**Heterogeneous nuclear ribonucleoprotein L (hnrnpl), Xenopus tropicalis**

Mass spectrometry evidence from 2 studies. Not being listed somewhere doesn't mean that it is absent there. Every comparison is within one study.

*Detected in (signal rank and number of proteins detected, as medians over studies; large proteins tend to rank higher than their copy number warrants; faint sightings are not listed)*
  toe tip — no. 440 of 2300 (1 study)
  toe tip with claw — no. 500 of 2100 (1 study)
  embryo — no. 860 of 1900 (1 study)
  back skin — no. 910 of 2100 (1 study)

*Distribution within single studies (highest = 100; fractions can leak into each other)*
  toe tip with claw 100, toe tip 100, back skin 26

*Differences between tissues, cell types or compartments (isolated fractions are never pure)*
  Xenopus tropicalis | clawless outer toe tips vs back skin | 3.5× higher (n=3)
  Xenopus tropicalis | clawed inner toe tips vs back skin | 3.5× higher (n=3)